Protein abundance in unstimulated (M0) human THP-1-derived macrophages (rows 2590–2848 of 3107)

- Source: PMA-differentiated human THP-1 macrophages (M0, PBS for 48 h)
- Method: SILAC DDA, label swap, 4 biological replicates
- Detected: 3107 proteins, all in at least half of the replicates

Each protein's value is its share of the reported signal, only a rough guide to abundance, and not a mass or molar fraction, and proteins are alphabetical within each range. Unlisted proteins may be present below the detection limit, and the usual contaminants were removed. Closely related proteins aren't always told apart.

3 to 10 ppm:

- AATF
- ABCB10
- ADCY7
- ANAPC4
- ANKS1A
- ARSA
- BAZ1A
- CNTRL
- CRLF3
- DDI2
- DDX47
- EHBP1L1
- EXOSC3
- F11R
- FAM91A1
- FLOT1
- FUNDC2
- GCA
- GPR89B/GPR89A
- IFIT1/IFIT1B
- IK
- KDM1A
- MEFV
- MOB3A
- MRPL10
- NAXD
- NCF1/NCF1B/NCF1C
- NPEPL1
- NUP58
- PATL1
- RELCH
- RNASEH2B
- SCAMP1
- SMG9
- SPNS1
- TEX10
- TLR2
- TP53RK
- UBE2O
- VIRMA

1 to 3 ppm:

- ABCB7
- ABCF3
- ACP2
- ADAP1
- AGFG1
- ANAPC5
- ARAF
- ARF5
- ARHGAP26
- ARMC10
- ARSB
- BAG5
- BCS1L
- BDH1
- BMP2K
- BMS1
- CALHM6
- CBS
- CD274
- CD40
- CDC20
- CDC42BPB
- CHAMP1
- CHERP
- CHMP6
- CIAO2A
- CLCC1
- CLPX
- CMTM6
- CNOT10
- COG3
- COPG2
- CPOX
- CUL4B
- DDX19A/DDX25
- DDX56
- DDX60L
- DGAT1
- DGUOK
- DHX29
- DMXL2
- DOK3
- EDC3
- EIF2D
- EMC2
- EMC4
- EMILIN2
- ERBIN
- ERLEC1
- ETV6
- EXOC8
- EXOSC2
- EXOSC7
- FADD
- FCHO2
- FERMT2
- FES
- FHOD1
- FNBP1
- FNDC3B
- FRY
- FTO
- FTSJ3
- GCFC2
- GDAP1
- GLMP
- GPX7
- GSK3A
- GTF2E2
- GTF3C1
- HEATR5B
- HS1BP3
- HYPK
- IFI44L
- IFIT2
- IFT25
- IKBKG
- INTS5
- IPO11
- IRAK4
- IREB2
- KDELR2
- KIAA2013
- KTI12
- LAMP3
- LARS2
- LPP
- LRCH4
- LRRC57
- LSM6
- LYAR
- MAIP1
- MAVS
- MCAT
- MGLL
- MROH1
- MRPL16
- MRPL49
- MRPL9
- MSH2
- MTM1
- NBAS
- NBEAL2
- NCOA5
- NDC1
- NELFCD
- NINJ1
- NLRC4
- NOLC1
- NOP9
- NOTCH1
- NPC1
- NSMAF
- NUDT9
- OGFRL1
- OSGEP
- P4HA1
- PADI2
- PANX1
- PEX14
- PI4KA
- PIH1D1
- PITPNA
- POLR2G
- PPOX
- PPP1R10
- PPP1R21
- PPP2R1B
- PPP4R3A
- PRCC
- PRXL2A
- PTER
- PTPRE
- PUS1
- PWP2
- PYCR1
- PYCR3
- QPCTL
- QRSL1
- RAB3IL1
- RAF1
- RARS2
- RBM10
- RBM19
- RBM27
- RBM4/RBM4B
- RCN2
- RDH13
- REL
- RHBDF2
- RHOT1
- RICTOR
- RNF31
- RRM1
- RRP8
- RXRA/RXRB/RXRG
- SAMD9L
- SAMSN1
- SAP30BP
- SCFD2
- SEC24B
- SEC62
- SELENOT
- SEPTIN6
- SEPTIN8
- SH3GLB2
- SLC25A4
- SLC35E1
- SLC4A7
- SLFN5/SLFN13/SLFN11
- SMARCC1
- SMC4
- SMNDC1
- SP100/SP140L
- SRC/YES1/SRMS/…
- STAG2
- STAT5A/STAT5B
- STAU1
- STBD1
- STK3
- STK38
- SYAP1
- SYNE3
- SZT2
- TASOR
- TATDN1
- TBC1D2
- TEFM
- TK1
- TMEM63A
- TOR1AIP2
- TRADD
- TRAPPC4
- TRAPPC5
- TRIP11
- TXLNA
- UAP1
- UBE2A
- UBE4B
- UBQLN2
- UBQLN4
- UBR5
- UBXN4
- UTP14C/UTP14A
- UTP20
- UTP3
- VCAM1
- VCPIP1
- VIPAS39
- VKORC1L1
- VPS11
- VPS26B
- VPS26C
- VPS52
- WDR11
- WDR75
- WDR82
- ZNFX1
- ZRANB2